== npp-11 Nuclear Pore complex Protein in Caenorhabditis elegans ==

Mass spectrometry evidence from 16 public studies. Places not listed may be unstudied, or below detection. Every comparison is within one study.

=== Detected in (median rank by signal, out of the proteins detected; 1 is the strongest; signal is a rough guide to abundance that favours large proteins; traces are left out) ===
- gonad | rank 830 of 2500 (1 study)
- whole animal | rank 1700 of 5200 (2 studies, 1600 to 1900)
- whole organism | rank 1500 of 3800 (5 studies, 960 to 2300)
- young adult | rank 1800 of 5200 (2 studies)
- whole body | rank 2400 of 5100 (4 studies, 2100 to 3500)

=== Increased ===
- UV-B (60 mJ/cm2, 6 h) vs mock treatment [whole L1 larvae of Caenorhabditis elegans (wild type N2)]: 1.9x (n=5)
- UV-B (60 mJ/cm2, 6 h) vs mock treatment [whole L1 larvae of Caenorhabditis elegans lin-52(n771) mutants]: 2x (n=5)
- day 5 vs day 1 of adulthood, wild type [whole adult C. elegans worms]: 3.4x (n=4)
- 200 µg/mL silica nanoparticles vs water mock control [whole 4-day-old adult Caenorhabditis elegans EG1285 unc-47p::GFP GABAergic reporter worms]: 1.7x (n=6)

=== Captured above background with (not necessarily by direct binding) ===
- TurboID::NPP-14 pull-down vs TurboID::PIE-1 3'UTR control [TurboID proximity-labelling pull-downs from adult Caenorhabditis elegans]: 170x (n=3)

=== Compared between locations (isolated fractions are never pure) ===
- gonad vs intestine, single-worm tissue [Caenorhabditis elegans]: 18x higher (n=6)
- gonad vs intestine, tissue pooled from five worms [Caenorhabditis elegans]: 3.4x higher (n=4)